**Escherichia coli Thioredoxin 2 (trxC)**

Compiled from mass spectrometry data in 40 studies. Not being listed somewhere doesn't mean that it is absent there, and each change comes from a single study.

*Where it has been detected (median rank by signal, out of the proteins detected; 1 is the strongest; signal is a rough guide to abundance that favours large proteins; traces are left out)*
• cultured cells (Escherichia coli with Eggerthella lenta); #650 of 1300 (1 study)
• cultured cells (Escherichia coli with Escherichia phage hildybeyeler); #1000 of 2400 (1 study)
• cultured cells; #1000 of 2000 (33 studies, middle half 800 to 1200)
• cultured cells (Escherichia coli with Escherichia virus T7); #1500 of 2700 (1 study)
• biofilm; #1700 of 2400 (1 study)

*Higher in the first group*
• aerobic vs anaerobic growth, wild type, in uropathogenic Escherichia coli CFT073 cells grown in MOPS glucose minimal medium: 2.5-fold (n=3)
• aerobic vs anaerobic growth, wild type, in Escherichia coli K-12 MG1655 cells grown in MOPS glucose minimal medium: 3-fold (n=3)
• nitroxoline-resistant mutant M1 vs wild type, in Escherichia coli ATCC 25922 grown to early stationary phase in Mueller-Hinton broth: 1.7-fold (n=4)
• recA deletion vs wild type, both treated with ciprofloxacin, in Escherichia coli clinical isolate FI10 cultures in LB medium: 1.5-fold (n=6)

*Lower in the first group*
• hfq deletion vs wild type, in Escherichia coli K-12 MG1655 cells grown in Gutnick minimal medium and nitrogen-starved for 24 h: 1.9-fold (n=3)
• nitroxoline-resistant mutant M10 vs wild type, in Escherichia coli ATCC 25922 grown to early stationary phase in Mueller-Hinton broth: 1.6-fold (n=4)
• 5x rnpA49 amplification vs rnpA49 parent, both at 30 C, in Escherichia coli K-12 MG1655 cultures: 1.5-fold (n=2)
• evolved K4Me2 vs K4e parental strain, during mevalonate production, in engineered formatotrophic Escherichia coli K4 strains carrying the mevalonate pathway plasmid: 2.7-fold (n=4)

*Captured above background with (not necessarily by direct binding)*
• probe A-PM-P2 50 µM vs DMSO, in probe-labelled Escherichia coli K-12 cells, avidin pull-down: quantified only in probe 50 µM (n=4)